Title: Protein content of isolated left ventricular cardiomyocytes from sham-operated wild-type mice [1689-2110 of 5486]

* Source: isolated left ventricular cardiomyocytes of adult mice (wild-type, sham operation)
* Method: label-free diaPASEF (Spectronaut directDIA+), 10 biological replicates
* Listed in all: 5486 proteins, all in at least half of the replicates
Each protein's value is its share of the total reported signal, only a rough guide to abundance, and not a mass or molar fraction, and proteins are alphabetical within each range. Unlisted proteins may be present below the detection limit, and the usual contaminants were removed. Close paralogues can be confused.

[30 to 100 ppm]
* Abcc4 (ATP-binding cassette sub-family C member 4)
* Abhd14b (Abhydrolase domain containing 14b)
* Acaca (Acetyl-CoA carboxylase 1)
* Aco1 (Cytoplasmic aconitate hydratase)
* Acox3 (Peroxisomal acyl-coenzyme A oxidase 3)
* Acp1 (Low molecular weight phosphotyrosine protein phosphatase)
* Acy1 (N-acyl-aliphatic-L-amino acid amidohydrolase)
* Adam15 (Disintegrin and metalloproteinase domain-containing protein 15)
* Adcy6 (Adenylate cyclase type 6)
* Adgre5 (Adhesion G protein-coupled receptor E5)
* Adk (Adenosine kinase)
* Ahsa1 (Activator of 90 kDa heat shock protein ATPase homolog 1)
* Aig1 (Androgen-induced gene 1 protein)
* Amy1 (Alpha-amylase 1)
* Ank3 (Ankyrin-3)
* Antkmt (Adenine nucleotide translocase lysine N-methyltransferase)
* Ap1m1 (AP-1 complex subunit mu-1)
* Ap3b1 (AP-3 complex subunit beta-1)
* Arcn1 (Coatomer subunit delta)
* Arf5 (ADP-ribosylation factor 5)
* Arf6 (ADP-ribosylation factor 6)
* Arglu1 (Arginine and glutamate-rich protein 1)
* Arhgef12 (Rho guanine nucleotide exchange factor 12)
* Arpc5l (Actin-related protein 2/3 complex subunit 5-like protein)
* Atp6v0a1 (V-type proton ATPase 116 kDa subunit a 1)
* Bcap29 (B-cell receptor-associated protein 29)
* Blvra (Biliverdin reductase A)
* Bola3 (BolA-like protein 3)
* Cab39 (Calcium-binding protein 39)
* Camk2g (Calcium/calmodulin-dependent protein kinase type II subunit gamma)
* Capn1 (Calpain-1 catalytic subunit)
* Card19 (Caspase recruitment domain-containing protein 19)
* Ccdc127 (Coiled-coil domain-containing protein 127)
* Ccdc47 (PAT complex subunit CCDC47)
* Cd38 (ADP-ribosyl cyclase/cyclic ADP-ribose hydrolase 1)
* Cd9 (CD9 antigen)
* Chp1 (Calcineurin B homologous protein 1)
* Clic4 (Chloride intracellular channel protein 4)
* Clpx (ATP-dependent clpX-like chaperone, mitochondrial)
* Clta (Clathrin light chain A)
* Cmpk2 (UMP-CMP kinase 2, mitochondrial)
* Cndp2 (Cytosolic non-specific dipeptidase)
* Cnot10 (CCR4-NOT transcription complex subunit 10)
* Col1a2 (Collagen alpha-2(I) chain)
* Comtd1 (Catechol O-methyltransferase domain-containing protein 1)
* Cops6 (COP9 signalosome complex subunit 6)
* Creb1 (Cyclic AMP-responsive element-binding protein 1)
* Csde1 (Cold shock domain-containing protein E1)
* Cst3 (Cystatin-C)
* Ctsa (Lysosomal protective protein)
* Cul5 (Cullin-5)
* Cystm1 (Cysteine-rich and transmembrane domain-containing protein 1)
* Dctn1 (Dynactin subunit 1)
* Ddx21 (Nucleolar RNA helicase 2)
* Degs1 (Sphingolipid delta(4)-desaturase DES1)
* Dek (Protein DEK)
* Dhx15 (ATP-dependent RNA helicase DHX15)
* Dnajc3 (DnaJ homolog subfamily C member 3)
* Dnajc5 (DnaJ homolog subfamily C member 5)
* Dpm1 (Dolichol-phosphate mannosyltransferase subunit 1)
* Dpm3 (Dolichol-phosphate mannosyltransferase subunit 3)
* Dync1li1 (Cytoplasmic dynein 1 light intermediate chain 1)
* Dync1li2 (Cytoplasmic dynein 1 light intermediate chain 2)
* Ecpas (Proteasome adapter and scaffold protein ECM29)
* Efr3a (Protein EFR3 homolog A)
* Eftud2 (116 kDa U5 small nuclear ribonucleoprotein component)
* Eif3i (Eukaryotic translation initiation factor 3 subunit I)
* Eif3l (Eukaryotic translation initiation factor 3 subunit L)
* Eif4g2 (Eukaryotic translation initiation factor 4 gamma 2)
* Eml1 (Echinoderm microtubule-associated protein-like 1)
* Endod1 (Endonuclease domain-containing 1 protein)
* Eral1 (GTPase Era, mitochondrial)
* Ergic1 (Endoplasmic reticulum-Golgi intermediate compartment protein 1)
* Erlin2 (Erlin-2)
* Ero1a (ERO1-like protein alpha)
* Esyt1 (Extended synaptotagmin-1)
* Esyt2 (Extended synaptotagmin-2)
* Exoc7 (Exocyst complex component 7)
* Fam98a (Protein FAM98A)
* Fbln1 (Fibulin-1)
* Flii (Protein flightless-1 homolog)
* Fmc1 (Protein FMC1 homolog)
* Fry (Protein furry homolog)
* Fuca2 (Plasma alpha-L-fucosidase)
* Fxr1 (RNA-binding protein FXR1)
* Gars1 (Glycine--tRNA ligase)
* Gatb (Glutamyl-tRNA(Gln) amidotransferase subunit B, mitochondrial)
* Gcsh (Glycine cleavage system H protein, mitochondrial)
* Gda (Guanine deaminase)
* Get3 (ATPase GET3)
* Glo1 (Lactoylglutathione lyase)
* Gna13 (Guanine nucleotide-binding protein subunit alpha-13)
* Gnai3 (Guanine nucleotide-binding protein G(i) subunit alpha-3)
* Gnb4 (Guanine nucleotide-binding protein subunit beta-4)
* Gpihbp1 (Glycosylphosphatidylinositol-anchored high density lipoprotein-binding protein 1)
* Gpx3 (Glutathione peroxidase 3)
* Grsf1 (G-rich sequence factor 1)
* Gstm5 (Glutathione S-transferase Mu 5)
* Gvin1 (Interferon-induced very large GTPase 1)
* Gyg1 (Glycogenin-1)
* Hacd3 (Very-long-chain (3R)-3-hydroxyacyl-CoA dehydratase 3)
* Hdgf (Hepatoma-derived growth factor)
* Hnrnpa0 (Heterogeneous nuclear ribonucleoprotein A0)
* Hspa1b/Hspa1a (Heat shock 70 kDa protein 1B)
* Hspb6 (Heat shock protein beta-6)
* Hsph1 (Heat shock protein 105 kDa)
* Ier3ip1 (Immediate early response 3-interacting protein 1)
* Ifi211 (Interferon-activable protein 211)
* Ighg2b (Immunoglobulin heavy constant gamma 2B)
* Igkc (Immunoglobulin kappa constant)
* Ipo5 (Importin-5)
* Isg15 (Ubiquitin-like protein ISG15)
* Itgav (Integrin alpha-V)
* Jagn1 (Protein jagunal homolog 1)
* Jam2 (Junctional adhesion molecule B)
* Jam3 (Junctional adhesion molecule C)
* Ktn1 (Kinectin 1)
* Lactb (Serine beta-lactamase-like protein LACTB, mitochondrial)
* Lancl1 (Glutathione S-transferase LANCL1)
* Lgals1 (Galectin-1)
* Lias (Lipoyl synthase, mitochondrial)
* Lifr (Leukemia inhibitory factor receptor)
* Lims2 (LIM and senescent cell antigen-like-containing domain protein 2)
* Lman2l (VIP36-like protein)
* Lmod2 (Leiomodin-2)
* Lpgat1 (Acyl-CoA:lysophosphatidylglycerol acyltransferase 1)
* Lrrc59 (Leucine-rich repeat-containing protein 59)
* Lxn (Latexin)
* Magt1 (Dolichyl-diphosphooligosaccharide--protein glycosyltransferase subunit MAGT1)
* Maoa (Amine oxidase [flavin-containing] A)
* Map1lc3a (Microtubule-associated protein 1 light chain 3 alpha)
* Map1s (Microtubule-associated protein 1S)
* Marchf5 (E3 ubiquitin-protein ligase MARCHF5)
* Mdn1 (Midasin)
* Mdp1 (Magnesium-dependent phosphatase 1)
* Mfge8 (Lactadherin)
* Mrc1 (Macrophage mannose receptor 1)
* Mrpl10 (Large ribosomal subunit protein uL10m)
* Mrpl49 (Large ribosomal subunit protein mL49)
* Mrpl53 (Large ribosomal subunit protein mL53)
* Mrpl55 (Large ribosomal subunit protein mL55)
* Mrps12 (Small ribosomal subunit protein uS12m)
* Mrps18a (Large ribosomal subunit protein mL66)
* Mrps7 (Small ribosomal subunit protein uS7m)
* Mtpap (Poly(A) RNA polymerase, mitochondrial)
* Myl7 (Myosin regulatory light chain 2, atrial isoform)
* Myo1b (Unconventional myosin-Ib)
* Nampt (Nicotinamide phosphoribosyltransferase)
* Nap1l4 (Nucleosome assembly protein 1-like 4)
* Ncstn (Nicastrin)
* Nfia (Nuclear factor 1 A-type)
* Nfib (Nuclear factor 1 B-type)
* Nipsnap3b (Protein NipSnap homolog 3B)
* Nln (Neurolysin, mitochondrial)
* Nmt1 (Glycylpeptide N-tetradecanoyltransferase 1)
* Nop56 (Nucleolar protein 56)
* Nsf (Vesicle-fusing ATPase)
* Nt5c3a (Cytosolic 5'-nucleotidase 3A)
* Nt5e (5'-nucleotidase)
* Nucks1 (Nuclear ubiquitous casein and cyclin-dependent kinase substrate 1)
* Nudt19 (Acyl-coenzyme A diphosphatase NUDT19)
* Obsl1 (Obscurin-like protein 1)
* Ola1 (Obg-like ATPase 1)
* P3h1 (Prolyl 3-hydroxylase 1)
* Pafah1b2 (Platelet-activating factor acetylhydrolase IB subunit alpha2)
* Paics (Bifunctional phosphoribosylaminoimidazole carboxylase/phosphoribosylaminoimidazole succinocarboxamide synthetase)
* Pals2 (Protein PALS2)
* Parp12 (Protein mono-ADP-ribosyltransferase PARP12)
* Parva (Alpha-parvin)
* Parvb (Beta-parvin)
* Pdcd6ip (Programmed cell death 6-interacting protein)
* Pecr (Peroxisomal trans-2-enoyl-CoA reductase)
* Pex11b (Peroxisomal membrane protein 11B)
* Pfkl (ATP-dependent 6-phosphofructokinase, liver type)
* Pisd (Phosphatidylserine decarboxylase proenzyme, mitochondrial)
* Plg (Plasminogen)
* Plin2 (Perilipin-2)
* Plod1 (Procollagen-lysine,2-oxoglutarate 5-dioxygenase 1)
* Plpp3 (Phospholipid phosphatase 3)
* Podxl (Podocalyxin)
* Pofut2 (GDP-fucose protein O-fucosyltransferase 2)
* Poglut1 (Protein O-glucosyltransferase 1)
* Ppic (Peptidyl-prolyl cis-trans isomerase C)
* Ppm1k (Protein phosphatase Mn(2+)-dependent 1K)
* Ppp1ca (Serine/threonine-protein phosphatase PP1-alpha catalytic subunit)
* Prpf19 (Pre-mRNA-processing factor 19)
* Prps1 (Ribose-phosphate pyrophosphokinase 1)
* Psmb3 (Proteasome subunit beta type-3)
* Psmb7 (Proteasome subunit beta type-7)
* Psmc5 (26S proteasome regulatory subunit 8)
* Psmd12 (26S proteasome non-ATPase regulatory subunit 12)
* Psmd13 (26S proteasome non-ATPase regulatory subunit 13)
* Psmd6 (26S proteasome non-ATPase regulatory subunit 6)
* Ptgfrn (Prostaglandin F2 receptor negative regulator)
* Ptprm (Receptor-type tyrosine-protein phosphatase mu)
* Pxn (Paxillin)
* Rab8b (Ras-related protein Rab-8B)
* Rap2a (Ras-related protein Rap-2a)
* Rasip1 (Ras-interacting protein 1)
* Rbmx2 (RNA-binding motif protein, X-linked 2)
* Rbx1 (E3 ubiquitin-protein ligase RBX1)
* Rcc1 (Regulator of chromosome condensation)
* Rnh1 (Ribonuclease inhibitor)
* Rps21 (Small ribosomal subunit protein eS21)
* Rtn4 (Reticulon-4)
* Ruvbl1 (RuvB-like 1)
* Sap18b (Histone deacetylase complex subunit SAP18)
* Sec61a1 (Protein transport protein Sec61 subunit alpha isoform 1)
* Serpina1a (Alpha-1-antitrypsin 1-1)
* Sgpl1 (Sphingosine-1-phosphate lyase 1)
* Slc25a24 (Mitochondrial adenyl nucleotide antiporter SLC25A24)
* Slc27a4 (Long-chain fatty acid transport protein 4)
* Slc31a1 (High affinity copper uptake protein 1)
* Slc35f6 (Solute carrier family 35 member F6)
* Slc3a2 (Amino acid transporter heavy chain SLC3A2)
* Slco3a1 (Solute carrier organic anion transporter family member 3A1)
* Smpdl3a (Cyclic GMP-AMP phosphodiesterase SMPDL3A)
* Snrpb/Snrpn (Small nuclear ribonucleoprotein-associated protein B)
* Snta1 (Syntrophin, acidic 1)
* Sntb2 (Beta-2-syntrophin)
* Snx3 (Sorting nexin-3)
* Sod1 (Superoxide dismutase [Cu-Zn])
* Spcs1 (Signal peptidase complex subunit 1)
* Spcs2 (Signal peptidase complex subunit 2)
* Srsf4 (Serine and arginine-rich splicing factor 4)
* Strn (Striatin)
* Stt3b (Dolichyl-diphosphooligosaccharide--protein glycosyltransferase subunit STT3B)
* Sumo3 (Small ubiquitin-related modifier 3)
* Syne1 (Nesprin-1)
* Syngr3 (Synaptogyrin-3)
* Tamm41 (Phosphatidate cytidylyltransferase, mitochondrial)
* Tfb1m (Dimethyladenosine transferase 1, mitochondrial)
* Tgfbi (Transforming growth factor-beta-induced protein ig-h3)
* Timm10 (Mitochondrial import inner membrane translocase subunit Tim10)
* Tk2 (Thymidine kinase 2, mitochondrial)
* Tmed7 (Transmembrane p24 trafficking protein 7)
* Tmem41b (Transmembrane protein 41B)
* Tmod2 (Tropomodulin-2)
* Tmod4 (Tropomodulin-4)
* Tor1aip1 (Torsin-1A-interacting protein 1)
* Tpp2 (Tripeptidyl-peptidase 2)
* Trabd (TraB domain-containing protein)
* Trmt112 (Multifunctional methyltransferase subunit TRM112-like protein)
* Ttc7b (Tetratricopeptide repeat protein 7B)
* Ttr (Transthyretin)
* Twf2 (Twinfilin-2)
* Txn2 (Thioredoxin, mitochondrial)
* Txnl1 (Thioredoxin-like protein 1)
* Txnrd1 (Thioredoxin reductase 1, cytoplasmic)
* Ube2i (SUMO-conjugating enzyme UBC9)
* Ufc1 (Ubiquitin-fold modifier-conjugating enzyme 1)
* Uqcc6 (Ubiquinol-cytochrome c reductase complex assembly factor 6)
* Vps13a (Intermembrane lipid transfer protein VPS13A)
* Vps13c (Intermembrane lipid transfer protein VPS13C)
* Vps13d (Vacuolar protein sorting 13D)
* Vps29 (Vacuolar protein sorting-associated protein 29)
* Xpnpep1 (X-prolyl aminopeptidase (aminopeptidase P) 1, soluble)
* Zmpste24 (CAAX prenyl protease 1 homolog)

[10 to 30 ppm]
* Abcg2 (Broad substrate specificity ATP-binding cassette transporter ABCG2)
* Acacb (Acetyl-CoA carboxylase 2)
* Acin1 (Apoptotic chromatin condensation inducer in the nucleus)
* Actl6a (Actin-like protein 6A)
* Agpat1 (1-acyl-sn-glycerol-3-phosphate acyltransferase alpha)
* Aloxe3 (Hydroperoxide isomerase ALOXE3)
* Ankrd1 (Ankyrin repeat domain-containing protein 1)
* Anxa4 (Annexin A4)
* Ap1g1 (AP-1 complex subunit gamma-1)
* Ap3d1 (AP-3 complex subunit delta-1)
* Arl8a (ADP-ribosylation factor-like protein 8A)
* Arpc5 (Actin-related protein 2/3 complex subunit 5)
* Atp2b4 (Plasma membrane calcium-transporting ATPase 4)
* Bag2 (BAG family molecular chaperone regulator 2)
* Bcl2l13 (Bcl-2-like protein 13)
* Blmh (Bleomycin hydrolase)
* Blvrb (Flavin reductase (NADPH))
* Btf3l4 (Transcription factor BTF3 homolog 4)
* Bub3 (Mitotic checkpoint protein BUB3)
* Ca4 (Carbonic anhydrase 4)
* Cap1 (Adenylyl cyclase-associated protein 1)
* Cap2 (Adenylyl cyclase-associated protein 2)
* Capns1 (Calpain small subunit 1)
* Ccdc141 (Coiled-coil domain-containing protein 141)
* Chmp1b1 (Charged multivesicular body protein 1B1)
* Chmp2a (Charged multivesicular body protein 2a)
* Cltb (Clathrin light chain B)
* Clu (Clusterin)
* Cmbl (Carboxymethylenebutenolidase homolog)
* Cmtm6 (CKLF-like MARVEL transmembrane domain-containing protein 6)
* Col14a1 (Collagen, type XIV, alpha 1)
* Colgalt1 (Procollagen galactosyltransferase 1)
* Commd3 (COMM domain-containing protein 3)
* Coq10b (Coenzyme Q-binding protein COQ10 homolog B, mitochondrial)
* Cpn1 (Carboxypeptidase N catalytic chain)
* Cpne1 (Copine-1)
* Cse1l (Exportin-2)
* Csnk2a1 (Casein kinase II subunit alpha)
* Csrp1 (Cysteine and glycine-rich protein 1)
* Cygb (Cytoglobin)
* Dhcr7 (7-dehydrocholesterol reductase)
* Dnajc28 (DnaJ homolog subfamily C member 28)
* Dnajc30 (DnaJ homolog subfamily C member 30, mitochondrial)
* Ei24 (Etoposide-induced protein 2.4)
* Eif2s2 (Eukaryotic translation initiation factor 2 subunit 2)
* Emc4 (ER membrane protein complex subunit 4)
* Emilin2 (EMILIN-2)
* Epb41 (Protein 4.1)
* F13a1 (Coagulation factor XIII A chain)
* Fbxo22 (F-box only protein 22)
* Fdx2 (Ferredoxin-2, mitochondrial)
* Fgf13 (Fibroblast growth factor 13)
* Fkbp8 (Peptidyl-prolyl cis-trans isomerase FKBP8)
* Foxred1 (FAD-dependent oxidoreductase domain-containing protein 1)
* Fyn (Tyrosine-protein kinase Fyn)
* Gdi1 (Rab GDP dissociation inhibitor alpha)
* Gmpr2 (GMP reductase 2)
* Gnao1 (Guanine nucleotide-binding protein G(o) subunit alpha)
* Gpaa1 (GPI-anchor transamidase component GPAA1)
* Gpat3 (Glycerol-3-phosphate acyltransferase 3)
* Gsk3a (Glycogen synthase kinase-3 alpha)
* Gstt2 (Glutathione S-transferase theta-2)
* Gucy1b1 (Guanylate cyclase soluble subunit beta-1)
* Hacd2 (Very-long-chain (3R)-3-hydroxyacyl-CoA dehydratase 2)
* Hars1 (Histidine--tRNA ligase, cytoplasmic)
* Hdac2 (Histone deacetylase 2)
* Hexa (Beta-hexosaminidase subunit alpha)
* Hpx (Hemopexin)
* Irs4 (Insulin receptor substrate 4)
* Itga9 (Integrin alpha-9)
* Khdrbs1 (KH domain-containing, RNA-binding, signal transduction-associated protein 1)
* Knl1 (Outer kinetochore KNL1 complex subunit KNL1)
* Lasp1 (LIM and SH3 domain protein 1)
* Lipt1 (Lipoyl amidotransferase LIPT1, mitochondrial)
* Lmf2 (Lipase maturation factor 2)
* Lnpk (Endoplasmic reticulum junction formation protein lunapark)
* Lyrm7 (Complex III assembly factor LYRM7)
* Mapre1 (Microtubule-associated protein RP/EB family member 1)
* Mecp2 (Methyl-CpG-binding protein 2)
* Mesd (LRP chaperone MESD)
* Metap2 (Methionine aminopeptidase 2)
* Mix23 (Protein MIX23)
* Mlf1 (Myeloid leukemia factor 1)
* Mrpl35 (Large ribosomal subunit protein bL35m)
* Mrpl57 (Large ribosomal subunit protein mL63)
* Mrps14 (Small ribosomal subunit protein uS14m)
* Mtg1 (Mitochondrial ribosome-associated GTPase 1)
* Myadml2 (Myeloid-associated differentiation marker-like protein 2)
* Myl9 (Myosin regulatory light polypeptide 9)
* Napa (Alpha-soluble NSF attachment protein)
* Nenf (Neudesin)
* Neu1 (Sialidase-1)
* Nif3l1 (NIF3-like protein 1)
* Nos3 (Nitric oxide synthase 3)
* Nup155 (Nuclear pore complex protein Nup155)
* Nup93 (Nuclear pore complex protein Nup93)
* Oxsr1 (Serine/threonine-protein kinase OSR1)
* Pdcd6 (Programmed cell death protein 6)
* Pdlim1 (PDZ and LIM domain protein 1)
* Pfkp (ATP-dependent 6-phosphofructokinase, platelet type)
* Phyh (Phytanoyl-CoA dioxygenase, peroxisomal)
* Pigk (GPI-anchor transamidase)
* Plin3 (Perilipin-3)
* Plin4 (Perilipin 4)
* Plod3 (Multifunctional procollagen lysine hydroxylase and glycosyltransferase LH3)
* Plscr3 (Phospholipid scramblase 3)
* Pm20d1 (N-fatty-acyl-amino acid synthase/hydrolase PM20D1)
* Ppm1f (Protein phosphatase 1F)
* Ppp1r12b (Protein phosphatase 1 regulatory subunit 12B)
* Ppp2ca (Serine/threonine-protein phosphatase 2A catalytic subunit alpha isoform)
* Praf2 (PRA1 family protein 2)
* Prkaa2 (5'-AMP-activated protein kinase catalytic subunit alpha-2)
* Prkar1a (cAMP-dependent protein kinase type I-alpha regulatory subunit)
* Prpf6 (Pre-mRNA-processing factor 6)
* Psmb8 (Proteasome subunit beta type-8)
* Psmd14 (26S proteasome non-ATPase regulatory subunit 14)
* Psme2 (Proteasome (prosome, macropain) activator subunit 2 (PA28 beta))
* Ptdss1 (Phosphatidylserine synthase 1)
* Ptpn11 (Tyrosine-protein phosphatase non-receptor type 11)
* Purb (Transcriptional regulator protein Pur-beta)
* Pvr (Poliovirus receptor)
* Q0VG49 (Uncharacterized protein C15orf61 homolog)
* Rab22a (Ras-related protein Rab-22A)
* Rbbp7 (Histone-binding protein RBBP7)
* Rcc2 (Protein RCC2)
* Rptor (Regulatory associated protein of MTOR, complex 1)
* S1pr1 (Sphingosine 1-phosphate receptor 1)
* Scarb1 (Scavenger receptor class B member 1)
* Sdhaf2 (Succinate dehydrogenase assembly factor 2, mitochondrial)
* Sec24d (Sec24 related gene family, member D (S. cerevisiae))
* Sec62 (Translocation protein SEC62)
* Sin3a (Paired amphipathic helix protein Sin3a)
* Sirt2 (NAD-dependent protein deacetylase sirtuin-2)
* Slc37a4 (Solute carrier family 37 (glucose-6-phosphate transporter), member 4)
* Smarca5 (SWI/SNF-related matrix-associated actin-dependent regulator of chromatin subfamily A member 5)
* Smim20 (Small integral membrane protein 20)
* Smpd1 (Sphingomyelin phosphodiesterase)
* Snrpd1 (Small nuclear ribonucleoprotein Sm D1)
* Stard7 (StAR-related lipid transfer protein 7, mitochondrial)
* Stat1 (Signal transducer and activator of transcription)
* Stat5a (Signal transducer and activator of transcription 5A)
* Stxbp3 (Syntaxin-binding protein 3)
* Sun1 (SUN domain-containing protein 1)
* Syncrip (Heterogeneous nuclear ribonucleoprotein Q)
* Syne2 (Nesprin-2)
* TCAIM (T-cell activation inhibitor, mitochondrial)
* Tf (Serotransferrin)
* Them4 (Acyl-coenzyme A thioesterase THEM4)
* Tm9sf4 (Transmembrane 9 superfamily member 4)
* Tmem161a (Transmembrane protein 161A)
* Tmem30a (Cell cycle control protein 50A)
* Tmem35a (Novel acetylcholine receptor chaperone)
* Tmsb10 (Thymosin beta-10)
* Tomm7 (Mitochondrial import receptor subunit TOM7 homolog)
* Tram1 (Translocating chain-associated membrane protein 1)
* Trappc1 (Trafficking protein particle complex subunit 1)
* Trip10 (Cdc42-interacting protein 4)
* Ubr4 (E3 ubiquitin-protein ligase UBR4)
* Uqcc3 (Ubiquinol-cytochrome-c reductase complex assembly factor 3)
* Usp10 (Ubiquitin carboxyl-terminal hydrolase 10)
* Usp14 (Ubiquitin carboxyl-terminal hydrolase 14)
* Usp47 (Ubiquitin carboxyl-terminal hydrolase 47)
* Utrn (Utrophin)
* Wdr37 (WD repeat-containing protein 37)